== RPS15, Small ribosomal subunit protein uS19 in Oryza sativa ==

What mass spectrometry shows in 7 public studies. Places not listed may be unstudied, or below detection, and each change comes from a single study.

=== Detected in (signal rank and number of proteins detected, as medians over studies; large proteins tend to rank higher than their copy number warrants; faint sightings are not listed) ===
* cultured cells — #390 of 1900 (1 study)
* leaf (Oryza sativa with Magnaporthe oryzae) — #650 of 1600 (1 study)
* leaf — #1600 of 7800 (3 studies, 450 to 2000)
* seedling — #1400 of 4200 (1 study)
* anther — #1100 of 1700 (1 study)
* seed — #3500 of 6000 (1 study)

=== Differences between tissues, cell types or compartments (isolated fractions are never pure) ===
* seed vs leaf [Oryza sativa]: 2.7-fold lower (n=3)